# Bos taurus RNASE1, Ribonuclease pancreatic

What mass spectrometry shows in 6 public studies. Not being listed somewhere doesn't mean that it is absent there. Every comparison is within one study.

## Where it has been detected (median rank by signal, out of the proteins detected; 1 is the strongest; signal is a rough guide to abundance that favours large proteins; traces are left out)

• yogurt (microbial community with Bos taurus): rank 46 of 580 (1 study)
• sour cream (microbial community with Bos taurus): rank 42 of 400 (1 study)
• Brie cheese (microbial community with Bos taurus): rank 160 of 1400 (1 study)
• cottage cheese (microbial community with Bos taurus): rank 130 of 700 (1 study)
• milk: rank 100 of 410 (2 studies, 35 to 170)
• milk (Bos mutus with Bos taurus): rank 170 of 410 (1 study)
• sperm: rank 840 of 1600 (2 studies, 760 to 920)

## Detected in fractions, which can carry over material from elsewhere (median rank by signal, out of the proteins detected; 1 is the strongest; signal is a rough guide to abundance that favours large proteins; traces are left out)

• milk, extracellular vesicles: rank 31 of 490 (1 study)
• infant formula, extracellular vesicles: rank 74 of 480 (1 study)